== Tc00.1047053504109.160 (Electron transfer flavoprotein subunit beta) in Trypanosoma cruzi ==

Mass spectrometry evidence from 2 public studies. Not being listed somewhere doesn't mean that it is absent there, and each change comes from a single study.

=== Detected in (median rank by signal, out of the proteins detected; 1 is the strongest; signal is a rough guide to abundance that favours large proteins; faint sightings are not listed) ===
  cultured cells: rank 400 of 1900 (1 study)
  cultured cells: rank 580 of 1900 (1 study)
  amastigotes: rank 1100 of 4700 (1 study)
  trypomastigotes: rank 1000 of 3400 (1 study)
  epimastigotes: rank 1600 of 7500 (1 study)